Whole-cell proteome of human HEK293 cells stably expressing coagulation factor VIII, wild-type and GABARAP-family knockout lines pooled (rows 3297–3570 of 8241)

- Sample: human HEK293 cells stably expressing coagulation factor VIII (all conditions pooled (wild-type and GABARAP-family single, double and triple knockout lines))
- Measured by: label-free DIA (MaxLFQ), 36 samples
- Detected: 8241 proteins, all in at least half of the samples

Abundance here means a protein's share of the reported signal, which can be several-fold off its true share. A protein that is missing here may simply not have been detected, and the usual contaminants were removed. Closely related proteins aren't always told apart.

| Symbol | Name | Abundance (ppm) |
| --- | --- | --- |
| CCNH | Cyclin-H | 31 |
| URM1 | Ubiquitin-related modifier 1 | 31 |
| CPSF4 | Cleavage and polyadenylation specificity factor subunit 4 | 31 |
| GCA | Grancalcin | 31 |
| MGME1 | Mitochondrial genome maintenance exonuclease 1 | 31 |
| TRNT1 | CCA tRNA nucleotidyltransferase 1, mitochondrial | 31 |
| GINS4 | DNA replication complex GINS protein SLD5 | 31 |
| FIS1 | Mitochondrial fission 1 protein | 31 |
| CXADR | Coxsackievirus and adenovirus receptor | 31 |
| YAP1 | Transcriptional coactivator YAP1 | 31 |
| SLC25A17 | Peroxisomal membrane protein PMP34 | 31 |
| TIMM8A | Mitochondrial import inner membrane translocase subunit Tim8 A | 31 |
| PLXNB2 | Plexin-B2 | 31 |
| GID4 | Glucose-induced degradation protein 4 homolog | 31 |
| ERCC3 | General transcription and DNA repair factor IIH helicase/translocase subunit XPB | 31 |
| REXO4 | RNA exonuclease 4 | 31 |
| STIM1 | Stromal interaction molecule 1 | 31 |
| SBNO1 | Protein strawberry notch homolog 1 | 31 |
| ZW10 | Centromere/kinetochore protein zw10 homolog | 31 |
| RPS6KA1 | Ribosomal protein S6 kinase alpha-1 | 31 |
| EP300 | Histone acetyltransferase p300 | 31 |
| MIEN1 | Migration and invasion enhancer 1 | 31 |
| TMEM9 | Proton-transporting V-type ATPase complex assembly regulator TMEM9 | 31 |
| NOM1 | Nucleolar MIF4G domain-containing protein 1 | 31 |
| SEC62 | Translocation protein SEC62 | 31 |
| NEK7 | Serine/threonine-protein kinase Nek7 | 31 |
| RASA1 | Ras GTPase-activating protein 1 | 31 |
| YOD1 | Ubiquitin thioesterase OTU1 | 31 |
| TRAM1 | Translocating chain-associated membrane protein 1 | 31 |
| AAGAB | Alpha- and gamma-adaptin-binding protein p34 | 31 |
| PPP4R2 | Serine/threonine-protein phosphatase 4 regulatory subunit 2 | 31 |
| PPP6R2 | Serine/threonine-protein phosphatase 6 regulatory subunit 2 | 31 |
| EXOC8 | Exocyst complex component 8 | 31 |
| PUDP | Pseudouridine-5'-phosphatase | 31 |
| ORC5 | Origin recognition complex subunit 5 | 31 |
| CHCHD6 | MICOS complex subunit MIC25 | 31 |
| MPRIP | Myosin phosphatase Rho-interacting protein | 31 |
| DHRS4 | Dehydrogenase/reductase SDR family member 4 | 31 |
| INTS2 | Integrator complex subunit 2 | 31 |
| ENO2 | Gamma-enolase | 31 |
| SNUPN | Snurportin-1 | 31 |
| WARS2 | Tryptophan--tRNA ligase, mitochondrial | 31 |
| ADA | Adenosine deaminase | 31 |
| SUDS3 | Sin3 histone deacetylase corepressor complex component SDS3 | 31 |
| COPS7A | COP9 signalosome complex subunit 7a | 31 |
| NARS2 | Asparaginyl-tRNA synthetase | 31 |
| NT5C2 | Cytosolic purine 5'-nucleotidase | 30 |
| WDR26 | WD repeat-containing protein 26 | 30 |
| OGFOD1 | Prolyl 3-hydroxylase OGFOD1 | 30 |
| WDR43 | WD repeat-containing protein 43 | 30 |
| C11orf68 | UPF0696 protein C11orf68 | 30 |
| ATG9A | Autophagy-related protein 9A | 30 |
| IRAK4 | Interleukin-1 receptor-associated kinase 4 | 30 |
| DOLPP1 | Dolichyldiphosphatase 1 | 30 |
| METTL5 | rRNA N(6)-adenosine-methyltransferase METTL5 | 30 |
| HSPA2 | Heat shock-related 70 kDa protein 2 | 30 |
| FBXO46 | F-box only protein 46 | 30 |
| ARHGAP35 | Rho GTPase-activating protein 35 | 30 |
| RNF220 | E3 ubiquitin-protein ligase RNF220 | 30 |
| MPHOSPH6 | M-phase phosphoprotein 6 | 30 |
| SRP19 | Signal recognition particle 19 kDa protein | 30 |
| TMEM38B | Trimeric intracellular cation channel type B | 30 |
| PBRM1 | Protein polybromo-1 | 30 |
| ERGIC3 | Endoplasmic reticulum-Golgi intermediate compartment protein 3 | 30 |
| HERC4 | Probable E3 ubiquitin-protein ligase HERC4 | 30 |
| KEAP1 | Kelch-like ECH-associated protein 1 | 30 |
| CPS1 | Carbamoyl-phosphate synthase [ammonia], mitochondrial | 30 |
| ERGIC1 | Endoplasmic reticulum-Golgi intermediate compartment protein 1 | 30 |
| VPS37B | Vacuolar protein sorting-associated protein 37B | 30 |
| LENG8 | Leukocyte receptor cluster member 8 | 30 |
| ZKSCAN4 | Zinc finger protein with KRAB and SCAN domains 4 | 30 |
| RING1 | E3 ubiquitin-protein ligase RING1 | 30 |
| PEA15 | Astrocytic phosphoprotein PEA-15 | 30 |
| KIF20A | Kinesin-like protein KIF20A | 30 |
| STAM2 | Signal transducing adapter molecule 2 | 30 |
| PLSCR1 | Phospholipid scramblase 1 | 30 |
| SYVN1 | E3 ubiquitin-protein ligase synoviolin | 30 |
| EPN1 | Epsin-1 | 30 |
| RAB11FIP1 | Rab11 family-interacting protein 1 | 30 |
| UNC119B | Protein unc-119 homolog B | 30 |
| PPFIBP1 | Liprin-beta-1 | 30 |
| BID | BH3-interacting domain death agonist | 30 |
| NCOR1 | Nuclear receptor corepressor 1 | 30 |
| WDR3 | WD repeat-containing protein 3 | 30 |
| CPPED1 | Serine/threonine-protein phosphatase CPPED1 | 30 |
| BICDL2 | BICD family-like cargo adapter 2 | 30 |
| APOBEC3C | DNA dC->dU-editing enzyme APOBEC-3C | 30 |
| VPS16 | Vacuolar protein sorting-associated protein 16 homolog | 30 |
| TMEM115 | Transmembrane protein 115 | 30 |
| ALDH5A1 | Succinate-semialdehyde dehydrogenase, mitochondrial | 30 |
| MORC2 | ATPase MORC2 | 30 |
| BUB1B | Mitotic checkpoint serine/threonine-protein kinase BUB1 beta | 30 |
| GPX8 | Probable glutathione peroxidase 8 | 30 |
| SLC25A20 | Mitochondrial carnitine/acylcarnitine carrier protein | 30 |
| STX16 | Syntaxin-16 | 30 |
| MTMR6 | Phosphatidylinositol-3,5-bisphosphate 3-phosphatase MTMR6 | 30 |
| PANK4 | 4'-phosphopantetheine phosphatase | 30 |
| TRMT2A | tRNA (uracil-5-)-methyltransferase homolog A | 30 |
| MAVS | Mitochondrial antiviral-signaling protein | 30 |
| ZNF830 | Zinc finger protein 830 | 30 |
| UBE2H | Ubiquitin-conjugating enzyme E2 H | 30 |
| KIF20B | Kinesin-like protein KIF20B | 30 |
| POLR1E | DNA-directed RNA polymerase I subunit RPA49 | 30 |
| CREG1 | Protein CREG1 | 30 |
| NGRN | Neugrin | 30 |
| UQCRH | Cytochrome b-c1 complex subunit 6, mitochondrial | 30 |
| MAP7D1 | MAP7 domain-containing protein 1 | 30 |
| PIGK | GPI-anchor transamidase | 30 |
| FTSJ1 | tRNA (cytidine(32)/guanosine(34)-2'-O)-methyltransferase | 30 |
| KIF23 | Kinesin-like protein KIF23 | 30 |
| SETX | Probable helicase senataxin | 30 |
| MEF2A | Myocyte-specific enhancer factor 2A | 30 |
| RRP15 | RRP15-like protein | 30 |
| LMF2 | Lipase maturation factor 2 | 30 |
| PI4KA | Phosphatidylinositol 4-kinase alpha | 30 |
| MEPCE | 7SK snRNA methylphosphate capping enzyme | 30 |
| RNF123 | E3 ubiquitin-protein ligase RNF123 | 29 |
| MAP4K5 | Mitogen-activated protein kinase kinase kinase kinase 5 | 29 |
| HAUS5 | HAUS augmin-like complex subunit 5 | 29 |
| COLGALT2 | Procollagen galactosyltransferase 2 | 29 |
| TOP2A | DNA topoisomerase 2-alpha | 29 |
| CUX1 | Homeobox protein cut-like 1 | 29 |
| NUDT4 | Diphosphoinositol polyphosphate phosphohydrolase 2 | 29 |
| MRPL30 | Large ribosomal subunit protein uL30m | 29 |
| CCNK | Cyclin-K | 29 |
| CLPTM1 | Putative lipid scramblase CLPTM1 | 29 |
| SPECC1L | Cytospin-A | 29 |
| ZC3HC1 | Zinc finger C3HC-type protein 1 | 29 |
| DHX33 | ATP-dependent RNA helicase DHX33 | 29 |
| APP | Amyloid-beta precursor protein | 29 |
| PCNT | Pericentrin | 29 |
| PARG | Poly(ADP-ribose) glycohydrolase | 29 |
| CLP1 | Polyribonucleotide 5'-hydroxyl-kinase Clp1 | 29 |
| SMG1 | Serine/threonine-protein kinase SMG1 | 29 |
| ATG7 | Ubiquitin-like modifier-activating enzyme ATG7 | 29 |
| MFF | Mitochondrial fission factor | 29 |
| RSBN1 | Lysine-specific demethylase 9 | 29 |
| C15orf40 | UPF0235 protein C15orf40 | 29 |
| L3HYPDH | Trans-3-hydroxy-L-proline dehydratase | 29 |
| CASK | Peripheral plasma membrane protein CASK | 29 |
| KATNA1 | Katanin p60 ATPase-containing subunit A1 | 29 |
| CDK9 | Cyclin-dependent kinase 9 | 29 |
| FAH | Fumarylacetoacetase | 29 |
| CDK5 | Cyclin-dependent kinase 5 | 29 |
| FAR1 | Fatty acyl-CoA reductase 1 | 29 |
| PTP4A2 | Protein tyrosine phosphatase type IVA 2 | 29 |
| WASF2 | Actin-binding protein WASF2 | 29 |
| ZFP36L2 | mRNA decay activator protein ZFP36L2 | 29 |
| PPP1R21 | Protein phosphatase 1 regulatory subunit 21 | 29 |
| NEMF | Ribosome quality control complex subunit NEMF | 29 |
| CCDC137 | Coiled-coil domain-containing protein 137 | 29 |
| NOL8 | Nucleolar protein 8 | 29 |
| PTPN13 | Tyrosine-protein phosphatase non-receptor type 13 | 29 |
| HOOK3 | Protein Hook homolog 3 | 29 |
| LRRC41 | Leucine-rich repeat-containing protein 41 | 29 |
| CHRAC1 | Chromatin accessibility complex protein 1 | 29 |
| HTT | Huntingtin | 29 |
| MSTO1 | Protein misato homolog 1 | 29 |
| CIZ1 | Cip1-interacting zinc finger protein | 29 |
| PHRF1 | PHD and RING finger domain-containing protein 1 | 29 |
| TDRD7 | Tudor domain-containing protein 7 | 29 |
| ASCC1 | Activating signal cointegrator 1 complex subunit 1 | 29 |
| CDK13 | Cyclin-dependent kinase 13 | 29 |
| PEX5 | Peroxisomal targeting signal 1 receptor | 29 |
| STX8 | Syntaxin-8 | 29 |
| FNDC3A | Fibronectin type-III domain-containing protein 3A | 29 |
| VWA8 | von Willebrand factor A domain-containing protein 8 | 29 |
| SYNGR2 | Synaptogyrin-2 | 29 |
| AP1S2 | AP-1 complex subunit sigma-2 | 29 |
| RLIG1 | RNA ligase 1 | 29 |
| MORC3 | MORC family CW-type zinc finger protein 3 | 29 |
| FBXO7 | F-box only protein 7 | 29 |
| POMGNT2 | Protein O-linked-mannose beta-1,4-N-acetylglucosaminyltransferase 2 | 29 |
| ORC3 | Origin recognition complex subunit 3 | 29 |
| SPG7 | Mitochondrial inner membrane m-AAA protease component paraplegin | 29 |
| BMP2K | BMP-2-inducible protein kinase | 29 |
| TAF6L | TAF6-like RNA polymerase II p300/CBP-associated factor-associated factor 65 kDa subunit 6L | 29 |
| SMIM20 | Small integral membrane protein 20 | 29 |
| DHX57 | Putative ATP-dependent RNA helicase DHX57 | 29 |
| ALAD | Delta-aminolevulinic acid dehydratase | 29 |
| DNA2 | DNA replication ATP-dependent helicase/nuclease DNA2 | 29 |
| LRWD1 | Leucine-rich repeat and WD repeat-containing protein 1 | 29 |
| MAD1L1 | Mitotic spindle assembly checkpoint protein MAD1 | 29 |
| KLF4 | Krueppel-like factor 4 | 29 |
| ASRGL1 | Isoaspartyl peptidase/L-asparaginase | 29 |
| GCFC2 | Intron Large complex component GCFC2 | 29 |
| FAM118B | Protein FAM118B | 29 |
| ATP2B4 | Plasma membrane calcium-transporting ATPase 4 | 29 |
| MYL1 | Myosin light chain 1/3, skeletal muscle isoform | 29 |
| ELOA | Elongin-A | 28 |
| RACGAP1 | Rac GTPase-activating protein 1 | 28 |
| INCENP | Inner centromere protein | 28 |
| CDK16 | Cyclin-dependent kinase 16 | 28 |
| METTL3 | N(6)-adenosine-methyltransferase catalytic subunit METTL3 | 28 |
| URB1 | Nucleolar pre-ribosomal-associated protein 1 | 28 |
| SLC30A9 | Proton-coupled zinc antiporter SLC30A9, mitochondrial | 28 |
| ZNF148 | Zinc finger protein 148 | 28 |
| BUD31 | Protein BUD31 homolog | 28 |
| METAP1 | Methionine aminopeptidase 1 | 28 |
| AKAP1 | A-kinase anchor protein 1, mitochondrial | 28 |
| SLAIN2 | SLAIN motif-containing protein 2 | 28 |
| ZC3H13 | Zinc finger CCCH domain-containing protein 13 | 28 |
| THG1L | Probable tRNA(His) guanylyltransferase | 28 |
| SMCHD1 | Structural maintenance of chromosomes flexible hinge domain-containing protein 1 | 28 |
| METTL16 | RNA N(6)-adenosine-methyltransferase METTL16 | 28 |
| HLCS | Biotin--protein ligase | 28 |
| STK39 | STE20/SPS1-related proline-alanine-rich protein kinase | 28 |
| CWC22 | Pre-mRNA-splicing factor CWC22 homolog | 28 |
| SLC30A7 | Zinc transporter 7 | 28 |
| CBX5 | Chromobox protein homolog 5 | 28 |
| SCRN3 | Secernin-3 | 28 |
| CXorf38 | Uncharacterized protein CXorf38 | 28 |
| ZNF747 | Zinc finger protein 747 | 28 |
| FNBP1L | Formin-binding protein 1-like | 28 |
| MAU2 | MAU2 chromatid cohesion factor homolog | 28 |
| PKN1 | Serine/threonine-protein kinase N1 | 28 |
| ECE1 | Endothelin-converting enzyme 1 | 28 |
| NR3C1 | Glucocorticoid receptor | 28 |
| RAVER2 | Ribonucleoprotein PTB-binding 2 | 28 |
| ETFDH | Electron transfer flavoprotein-ubiquinone oxidoreductase, mitochondrial | 28 |
| NXT1 | NTF2-related export protein 1 | 28 |
| GK | Glycerol kinase | 28 |
| CMAS | N-acylneuraminate cytidylyltransferase | 28 |
| CDKN2C | Cyclin-dependent kinase 4 inhibitor C | 28 |
| P3H3 | Prolyl 3-hydroxylase 3 | 28 |
| CHAF1B | Chromatin assembly factor 1 subunit B | 28 |
| PRKCA | Protein kinase C alpha type | 28 |
| FBXO17 | F-box only protein 17 | 28 |
| THUMPD3 | tRNA (guanine(6)-N(2))-methyltransferase THUMP3 | 28 |
| IRF3 | Interferon regulatory factor 3 | 28 |
| RPP25L | Ribonuclease P protein subunit p25-like protein | 28 |
| KIAA1143 | Uncharacterized protein KIAA1143 | 28 |
| RIOK2 | Serine/threonine-protein kinase RIO2 | 28 |
| XPO6 | Exportin-6 | 28 |
| SPC24 | Kinetochore protein Spc24 | 28 |
| PIGT | GPI-anchor transamidase component PIGT | 28 |
| RPP40 | Ribonuclease P protein subunit p40 | 28 |
| SEPTIN8 | Septin-8 | 28 |
| TPPP3 | Tubulin polymerization-promoting protein family member 3 | 28 |
| PET100 | Protein PET100 homolog, mitochondrial | 28 |
| MRPS33 | Small ribosomal subunit protein mS33 | 28 |
| WDR76 | WD repeat-containing protein 76 | 28 |
| GOLGA7 | Golgin subfamily A member 7 | 28 |
| UBAC2 | Ubiquitin-associated domain-containing protein 2 | 28 |
| ALG6 | Dolichyl pyrophosphate Man9GlcNAc2 alpha-1,3-glucosyltransferase | 28 |
| UBE4B | Ubiquitin conjugation factor E4 B | 28 |
| SHTN1 | Shootin-1 | 28 |
| MECR | Enoyl-[acyl-carrier-protein] reductase, mitochondrial | 28 |
| SIPA1 | Signal-induced proliferation-associated protein 1 | 28 |
| PRCC | Proline-rich protein PRCC | 28 |
| RFX5 | DNA-binding protein RFX5 | 28 |
| SHPRH | E3 ubiquitin-protein ligase SHPRH | 28 |
| XRCC4 | DNA repair protein XRCC4 | 28 |
| GPAA1 | GPI-anchor transamidase component GPAA1 | 28 |
| STK38L | Serine/threonine-protein kinase 38-like | 28 |
| MIOS | GATOR2 complex protein MIOS | 28 |
| WDR44 | WD repeat-containing protein 44 | 28 |
| ATP6V0A1 | V-type proton ATPase 116 kDa subunit a 1 | 28 |
| CDC40 | Pre-mRNA-processing factor 17 | 28 |
| OSBPL11 | Oxysterol-binding protein-related protein 11 | 28 |
| FHL3 | Four and a half LIM domains protein 3 | 28 |
| KMT2D | Histone-lysine N-methyltransferase 2D | 28 |
| RAB27A | Ras-related protein Rab-27A | 28 |
| NR2C2AP | Nuclear receptor 2C2-associated protein | 28 |
| REPS1 | RalBP1-associated Eps domain-containing protein 1 | 28 |
| KHDRBS3 | KH domain-containing, RNA-binding, signal transduction-associated protein 3 | 28 |
| CBL | E3 ubiquitin-protein ligase CBL | 28 |
| WASHC3 | WASH complex subunit 3 | 28 |
| PDIA5 | Protein disulfide-isomerase A5 | 27 |
| LNPK | Endoplasmic reticulum junction formation protein lunapark | 27 |
| BOLA1 | BolA-like protein 1 | 27 |
| JMY | Junction-mediating and -regulatory protein | 27 |
| ADPGK | ADP-dependent glucokinase | 27 |
| PRKAR2B | cAMP-dependent protein kinase type II-beta regulatory subunit | 27 |